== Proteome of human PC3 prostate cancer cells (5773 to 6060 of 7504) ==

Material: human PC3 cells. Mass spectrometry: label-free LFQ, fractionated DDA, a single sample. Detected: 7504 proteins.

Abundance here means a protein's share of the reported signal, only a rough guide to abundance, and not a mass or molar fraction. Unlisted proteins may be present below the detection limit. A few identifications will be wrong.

rank	gene	description	abundance (ppm)
5773	NUMBL	Numb-like protein	4.2
5774	SMCR8	Guanine nucleotide exchange protein SMCR8	4.2
5775	ZNF460	Zinc finger protein 460	4.2
5776	PITPNM1	Membrane-associated phosphatidylinositol transfer protein 1	4.2
5777	PLEK2	Pleckstrin-2	4.2
5778	BRF1	Transcription factor IIIB 90 kDa subunit	4.2
5779	PEX13	Peroxisomal membrane protein PEX13	4.2
5780	VWDE	von Willebrand factor D and EGF domain-containing protein	4.2
5781	GLA	Alpha-galactosidase A	4.2
5782	GPATCH2	G patch domain-containing protein 2	4.2
5783	UPRT	Uracil phosphoribosyltransferase homolog	4.2
5784	SLC25A40	Mitochondrial glutathione transporter SLC25A40	4.2
5785	HEL-176	Epididymis luminal protein 176	4.2
5786	CTDSP1	Carboxy-terminal domain RNA polymerase II polypeptide A small phosphatase 1	4.2
5787	SUDS3	Sin3 histone deacetylase corepressor complex component SDS3	4.2
5788	DPH1	2-(3-amino-3-carboxypropyl)histidine synthase subunit 1	4.2
5789	MTG1	Mitochondrial GTPase 1	4.2
5790	CIB1	Calcium and integrin-binding protein 1	4.2
5791	RPIA	Ribose-5-phosphate isomerase	4.2
5792	SNX14	Sorting nexin-14	4.2
5793	WDR83	WD repeat domain-containing protein 83	4.2
5794	PFKFB3	6-phosphofructo-2-kinase/fructose-2,6-bisphosphatase 3	4.2
5795	MYBL2	Myb-related protein B	4.2
5796	ARID4B	AT-rich interactive domain-containing protein 4B	4.1
5797	FLCN	Folliculin	4.1
5798	RPP21	Ribonuclease P protein subunit p21	4.1
5799	LIPA	Lysosomal acid lipase/cholesteryl ester hydrolase	4.1
5800	FHIP2B	FHF complex subunit HOOK-interacting protein 2B	4.1
5801	MPHOSPH6	M-phase phosphoprotein 6	4.1
5802	SRD5A3	Polyprenal reductase	4.1
5803	CTIF	CBP80/20-dependent translation initiation factor	4.1
5804	CACUL1	CDK2-associated and cullin domain-containing protein 1	4.1
5805	NSD3	Histone-lysine N-methyltransferase NSD3	4.1
5806	NR2F1	COUP transcription factor 1	4.1
5807	TM7SF3	Transmembrane 7 superfamily member 3	4.1
5808	TCEAL1	Transcription elongation factor A protein-like 1	4.1
5809	NOPCHAP1	NOP protein chaperone 1	4.1
5810	SMURF1	E3 ubiquitin-protein ligase SMURF1	4.1
5811	RGPD5	RANBP2-like and GRIP domain-containing protein 5/6	4.1
5812	KIF16B	Kinesin-like protein KIF16B	4.1
5813	MPV17L2	Mpv17-like protein 2	4.1
5814	VTI1A	Vesicle transport through interaction with t-SNAREs homolog 1A	4.1
5815	PPP2CB	Serine/threonine-protein phosphatase 2A catalytic subunit beta isoform	4.1
5816	ZBTB1	Zinc finger and BTB domain-containing protein 1	4.1
5817	TSPAN8	Tetraspanin-8	4.1
5818	SLC25A46	Mitochondrial outer membrane protein SLC25A46	4.1
5819	RAB31	Ras-related protein Rab-31	4.1
5820	B4DJI3	Beta-2-microglobulin	4.1
5821	TMEM14C	Transmembrane protein 14C	4.1
5822	KIAA1191	Putative monooxygenase p33MONOX	4.1
5823	CUL9	Cullin-9	4
5824	WWP1	NEDD4-like E3 ubiquitin-protein ligase WWP1	4
5825	DUS1L	tRNA-dihydrouridine(16/17) synthase [NAD(P)(+)]-like	4
5826	TNFAIP8	Tumor necrosis factor alpha-induced protein 8	4
5827	UGT8	2-hydroxyacylsphingosine 1-beta-galactosyltransferase	4
5828	SASS6	Spindle assembly abnormal protein 6 homolog	4
5829	B7Z5V6	Lysosomal alpha-glucosidase	4
5830	NECAP1	Adaptin ear-binding coat-associated protein 1	4
5831	SEC22A	Vesicle-trafficking protein SEC22a	4
5832	IGSF8	Immunoglobulin superfamily member 8	4
5833	ABHD3	Phospholipase ABHD3	4
5834	COL4A2	Collagen alpha-2(IV) chain	4
5835	LMBR1	Limb region 1 protein homolog	4
5836	RAD1	Cell cycle checkpoint protein RAD1	4
5837	TGFBR3	Transforming growth factor beta receptor type 3	4
5838	FAM168A	Protein FAM168A	4
5839	STK32C	Serine/threonine-protein kinase 32C	4
5840	MINPP1	Multiple inositol polyphosphate phosphatase 1	4
5841	PLEKHA2	Pleckstrin homology domain-containing family A member 2	4
5842	RNF11	RING finger protein 11	4
5843	WDR45B	WD repeat domain phosphoinositide-interacting protein 3	4
5844	GRK6	G protein-coupled receptor kinase 6	4
5845	WDR24	GATOR2 complex protein WDR24	4
5846	KLHL7	Kelch-like protein 7	4
5847	ALG10/ALG10B	Dol-P-Glc:Glc(2)Man(9)GlcNAc(2)-PP-Dol alpha-1,2-glucosyltransferase	4
5848	CLCN3	H(+)/Cl(-) exchange transporter 3	4
5849	GTPBP8	GTP-binding protein 8	4
5850	FBXO28	F-box only protein 28	4
5851	DHRS11	Dehydrogenase/reductase SDR family member 11	4
5852	LRP10	Low-density lipoprotein receptor-related protein 10	4
5853	UBE2F	NEDD8-conjugating enzyme UBE2F	4
5854	GRTP1	Growth hormone-regulated TBC protein 1	4
5855	ERLIN1	Erlin-1	4
5856	NAGA	Alpha-N-acetylgalactosaminidase	3.9
5857	ELP6	Elongator complex protein 6	3.9
5858	MPDZ	Multiple PDZ domain protein	3.9
5859	PKNOX1	Homeobox protein PKNOX1	3.9
5860	YIPF2	Protein YIPF2	3.9
5861	MT-ND4	NADH-ubiquinone oxidoreductase chain 4	3.9
5862	NCS1	Neuronal calcium sensor 1	3.9
5863	VPS35L	VPS35 endosomal protein-sorting factor-like	3.9
5864	GSKIP	GSK3B-interacting protein	3.9
5865	ZCCHC9	Zinc finger CCHC domain-containing protein 9	3.9
5866	FBXO45	F-box/SPRY domain-containing protein 1	3.9
5867	CENPH	Centromere protein H	3.9
5868	ZKSCAN8	Zinc finger protein with KRAB and SCAN domains 8	3.9
5869	KCTD9	BTB/POZ domain-containing protein KCTD9	3.9
5870	DVL1/DVL1P1	Segment polarity protein dishevelled homolog DVL-1	3.9
5871	PGGT1B	Geranylgeranyl transferase type-1 subunit beta	3.9
5872	LMBRD1	Lysosomal cobalamin transport escort protein LMBD1	3.9
5873	B4GALT4	Beta-1,4-galactosyltransferase 4	3.9
5874	SLC6A6	Sodium- and chloride-dependent taurine transporter	3.9
5875	IFT46	Intraflagellar transport protein 46 homolog	3.9
5876	ARL6IP6	ADP-ribosylation factor-like protein 6-interacting protein 6	3.9
5877	TRAF3IP1	TRAF3-interacting protein 1	3.8
5878	DUSP23	Dual specificity protein phosphatase 23	3.8
5879	COL18A1	Collagen alpha-1(XVIII) chain	3.8
5880	LYSMD2	LysM and putative peptidoglycan-binding domain-containing protein 2	3.8
5881	SIX4	Homeobox protein SIX4	3.8
5882	CWF19L2	CWF19-like protein 2	3.8
5883	ANAPC10	Anaphase-promoting complex subunit 10	3.8
5884	MAP3K20	Mitogen-activated protein kinase kinase kinase 20	3.8
5885	NCOA6	Nuclear receptor coactivator 6	3.8
5886	CYBRD1	Plasma membrane ascorbate-dependent reductase CYBRD1	3.8
5887	MBP	Myelin basic protein	3.8
5888	SELENOK	Selenoprotein K	3.8
5889	ALG12	Dol-P-Man:Man(7)GlcNAc(2)-PP-Dol alpha-1,6-mannosyltransferase	3.8
5890	IL6ST	Interleukin-6 receptor subunit beta	3.8
5891	DAAM1	Disheveled-associated activator of morphogenesis 1	3.8
5892	RBKS	Ribokinase	3.8
5893	ALDH3B1	Aldehyde dehydrogenase family 3 member B1	3.8
5894	ND1	NADH-ubiquinone oxidoreductase chain 1	3.8
5895	COMMD7	COMM domain-containing protein 7	3.8
5896	MITD1	MIT domain-containing protein 1	3.8
5897	TNRC6B	Trinucleotide repeat-containing gene 6B protein	3.8
5898	UNC119	Protein unc-119 homolog A	3.8
5899	TCF12	Transcription factor 12	3.8
5900	CLK1	Dual specificity protein kinase CLK1	3.8
5901	ZBTB7B	Zinc finger and BTB domain-containing protein 7B	3.8
5902	HOOK2	Protein Hook homolog 2	3.8
5903	AFF1	AF4/FMR2 family member 1	3.8
5904	ARHGAP18	Rho GTPase-activating protein 18	3.8
5905	ZFP36L1	mRNA decay activator protein ZFP36L1	3.8
5906	TADA2B	Transcriptional adapter 2-beta	3.8
5907	TRIM38	E3 ubiquitin-protein ligase TRIM38	3.8
5908	NRF1	Nuclear respiratory factor 1	3.7
5909	RREB1	Ras-responsive element-binding protein 1	3.7
5910	TSC1	Hamartin	3.7
5911	FBXO7	F-box only protein 7	3.7
5912	SH3BGRL2	SH3 domain-binding glutamic acid-rich-like protein 2	3.7
5913	SDC2	Syndecan-2	3.7
5914	SLC17A5	Sialin	3.7
5915	CENPU	Centromere protein U	3.7
5916	SH3BP4	SH3 domain-binding protein 4	3.7
5917	TUBGCP6	Gamma-tubulin complex component 6	3.7
5918	CRTC1	CREB-regulated transcription coactivator 1	3.7
5919	PLEKHA7	Pleckstrin homology domain-containing family A member 7	3.7
5920	SIK3	Serine/threonine-protein kinase SIK3	3.7
5921	ERAP2	Endoplasmic reticulum aminopeptidase 2	3.7
5922	SSX2IP	Afadin- and alpha-actinin-binding protein	3.7
5923	SIGIRR	Single Ig IL-1-related receptor	3.7
5924	SKP2	S-phase kinase-associated protein 2	3.7
5925	TAGLN3	Transgelin-3	3.7
5926	CDC45	Cell division control protein 45 homolog	3.7
5927	GMEB1	Glucocorticoid modulatory element-binding protein 1	3.7
5928	CAAP1	Caspase activity and apoptosis inhibitor 1	3.7
5929	RBMX2	RNA-binding motif protein, X-linked 2	3.7
5930	FPGS	Folylpolyglutamate synthase, mitochondrial	3.7
5931	DNA2	DNA replication ATP-dependent helicase/nuclease DNA2	3.7
5932	ZBTB10	Zinc finger and BTB domain-containing protein 10	3.7
5933	MFSD9	Major facilitator superfamily domain-containing protein 9	3.7
5934	HAUS2	HAUS augmin-like complex subunit 2	3.6
5935	LIN9	Protein lin-9 homolog	3.6
5936	TENT4B	Terminal nucleotidyltransferase 4B	3.6
5937	GZF1	GDNF-inducible zinc finger protein 1	3.6
5938	TMEM175	Endosomal/lysosomal proton channel TMEM175	3.6
5939	TNK1	Non-receptor tyrosine-protein kinase TNK1	3.6
5940	SUOX	Sulfite oxidase, mitochondrial	3.6
5941	CCDC174	Coiled-coil domain-containing protein 174	3.6
5942	PRMT6	Protein arginine N-methyltransferase 6	3.6
5943	ILRUN	Protein ILRUN	3.6
5944	PAIP2	Polyadenylate-binding protein-interacting protein 2	3.6
5945	Q6ZT73	cDNA FLJ44903 fis, clone BRAMY3005184, highly similar to Mus musculus ankyrin 3, epithelial (Ank3)	3.6
5946	H7C417	CRAL-TRIO domain-containing protein	3.6
5947	CCNH	Cyclin-H	3.6
5948	SNX13	Sorting nexin-13	3.6
5949	SIRT6	NAD-dependent protein deacylase sirtuin-6	3.6
5950	DCTN5	Dynactin subunit 5	3.6
5951	ADRB2	Beta-2 adrenergic receptor	3.6
5952	TMPPE	Transmembrane protein with metallophosphoesterase domain	3.6
5953	EPCAM	Epithelial cell adhesion molecule	3.6
5954	PPCDC	Phosphopantothenoylcysteine decarboxylase	3.6
5955	CEP135	Centrosomal protein of 135 kDa	3.6
5956	COMMD6	COMM domain-containing protein 6	3.6
5957	DGKZ	Diacylglycerol kinase zeta	3.6
5958	RNF13	E3 ubiquitin-protein ligase RNF13	3.6
5959	ORC1	Origin recognition complex subunit 1	3.6
5960	SYBU	Syntabulin	3.5
5961	WRN	Bifunctional 3'-5' exonuclease/ATP-dependent helicase WRN	3.5
5962	MED30	Mediator of RNA polymerase II transcription subunit 30	3.5
5963	GPR39	G-protein coupled receptor 39	3.5
5964	NFYA	Nuclear transcription factor Y subunit alpha	3.5
5965	NRAS	GTPase NRas	3.5
5966	B4GALT3	Beta-1,4-galactosyltransferase 3	3.5
5967	STEAP1	STEAP1 protein	3.5
5968	CHCHD5	Coiled-coil-helix-coiled-coil-helix domain-containing protein 5	3.5
5969	ZHX3	Zinc fingers and homeoboxes protein 3	3.5
5970	CALCOCO1	Calcium-binding and coiled-coil domain-containing protein 1	3.5
5971	STXBP4	Syntaxin-binding protein 4	3.5
5972	KAT8	Histone acetyltransferase KAT8	3.5
5973	HERPUD2	Homocysteine-responsive endoplasmic reticulum-resident ubiquitin-like domain member 2 protein	3.5
5974	CAMKK2	Calcium/calmodulin-dependent protein kinase kinase 2	3.5
5975	ZNF451	E3 SUMO-protein ligase ZNF451	3.5
5976	CTSH	Pro-cathepsin H	3.5
5977	PLXNA1	Plexin-A1	3.5
5978	PMS2	Mismatch repair endonuclease PMS2	3.5
5979	CBR4	3-oxoacyl-[acyl-carrier-protein] reductase	3.5
5980	ARAP3	Arf-GAP with Rho-GAP domain, ANK repeat and PH domain-containing protein 3	3.5
5981	SLC30A6	Zinc transporter 6	3.5
5982	SLC44A2	Choline transporter-like protein	3.5
5983	B4GALT5	Beta-1,4-galactosyltransferase 5	3.5
5984	GNG11	Guanine nucleotide-binding protein G(I)/G(S)/G(O) subunit gamma-11	3.5
5985	MBNL2	Muscleblind-like protein 2	3.4
5986	PRR15	Proline-rich protein 15	3.4
5987	AGAP3	Arf-GAP with GTPase, ANK repeat and PH domain-containing protein 3	3.4
5988	RAB20	Ras-related protein Rab-20	3.4
5989	ELOVL1	Very long chain fatty acid elongase 1	3.4
5990	B4GALT6	Beta-1,4-galactosyltransferase 6	3.4
5991	ACYP2	Acylphosphatase-2	3.4
5992	RC3H2	Roquin-2	3.4
5993	DYNLT1	Dynein light chain Tctex-type 1	3.4
5994	NDUFC1	NADH dehydrogenase [ubiquinone] 1 subunit C1, mitochondrial	3.4
5995	BIRC2	Baculoviral IAP repeat-containing protein 2	3.4
5996	hCG_1994888	Guanine nucleotide-binding protein subunit gamma	3.4
5997	DPY19L4	Probable C-mannosyltransferase DPY19L4	3.4
5998	MOB1B	MOB kinase activator 1B	3.4
5999	GET1	Guided entry of tail-anchored proteins factor 1	3.4
6000	CPEB2	Cytoplasmic polyadenylation element-binding protein 2	3.4
6001	KLHDC10	Kelch domain-containing protein 10	3.4
6002	CLK2	Dual specificity protein kinase CLK2	3.4
6003	TRAPPC2/TRAPPC2B	Trafficking protein particle complex subunit 2	3.4
6004	CGN	Cingulin	3.4
6005	SPHK1	Sphingosine kinase 1	3.4
6006	SLBP	Histone RNA hairpin-binding protein	3.4
6007	RHOC	Rho-related GTP-binding protein RhoC	3.4
6008	LIMD2	LIM domain-containing protein 2	3.4
6009	NFKBIE	NF-kappa-B inhibitor epsilon	3.4
6010	ATRN	Attractin	3.4
6011	RAD51	DNA repair protein RAD51 homolog 1	3.4
6012	GLMP	Glycosylated lysosomal membrane protein	3.4
6013	YY2	Transcription factor YY2	3.4
6014	DTX2	Probable E3 ubiquitin-protein ligase DTX2	3.4
6015	C3orf38	Uncharacterized protein C3orf38	3.4
6016	TSPAN1	Tetraspanin-1	3.3
6017	MMP14	Matrix metalloproteinase-14	3.3
6018	RTEL1	Regulator of telomere elongation helicase 1	3.3
6019	USP30	Ubiquitin carboxyl-terminal hydrolase 30	3.3
6020	B3KTS4	cDNA FLJ38665 fis, clone HLUNG2003378, highly similar to Rho guanine nucleotide exchange factor 16	3.3
6021	MRPL43	Large ribosomal subunit protein mL43	3.3
6022	BCL9	B-cell CLL/lymphoma 9 protein	3.3
6023	ENTPD5	Nucleoside diphosphate phosphatase ENTPD5	3.3
6024	CCNL2	Cyclin-L2	3.3
6025	RAB3A	Ras-related protein Rab-3A	3.3
6026	NUDT3	Diphosphoinositol polyphosphate phosphohydrolase 1	3.3
6027	FRRS1	Ferric-chelate reductase 1	3.3
6028	ERCC1	DNA excision repair protein ERCC-1	3.3
6029	DCUN1D3	DCN1-like protein 3	3.3
6030	SELENOH	Selenoprotein H	3.3
6031	FABP3	Fatty acid-binding protein, heart	3.3
6032	DSTYK	Dual serine/threonine and tyrosine protein kinase	3.3
6033	SLC20A2	Sodium-dependent phosphate transporter 2	3.3
6034	FOXP1	Forkhead box P1	3.3
6035	EPB41L5	Band 4.1-like protein 5	3.3
6036	CIAO2A	Cytosolic iron-sulfur assembly component 2A	3.3
6037	MAD2L1BP	MAD2L1-binding protein	3.3
6038	TUFT1	Tuftelin	3.3
6039	TBC1D32	Protein broad-minded	3.3
6040	TCP11L1	T-complex protein 11-like protein 1	3.3
6041	TAF1/TAF1L	Transcription initiation factor TFIID subunit 1	3.3
6042	CPNE8	Copine-8	3.3
6043	TMEM184C	Transmembrane protein 184C	3.3
6044	MPLKIP	M-phase-specific PLK1-interacting protein	3.3
6045	APBB1	Amyloid beta precursor protein binding family B member 1	3.3
6046	NCAPG2	Condensin-2 complex subunit G2	3.3
6047	HMBOX1	Homeobox-containing protein 1	3.3
6048	FBXW11	F-box/WD repeat-containing protein 11	3.3
6049	RYBP	RING1 and YY1-binding protein	3.3
6050	TRAM2	Translocating chain-associated membrane protein 2	3.3
6051	BRMS1L	Breast cancer metastasis-suppressor 1-like protein	3.3
6052	MED28	Mediator of RNA polymerase II transcription subunit 28	3.3
6053	GTPBP2	GTP-binding protein 2	3.3
6054	DUS2	tRNA-dihydrouridine(20) synthase [NAD(P)+]-like	3.3
6055	DGCR8	Microprocessor complex subunit DGCR8	3.3
6056	SRR	Serine racemase	3.3
6057	NKTR	NK-tumor recognition protein	3.3
6058	FARP1	FERM, ARHGEF and pleckstrin domain-containing protein 1	3.2
6059	NBEA	Neurobeachin	3.2
6060	SPG11	Spatacsin	3.2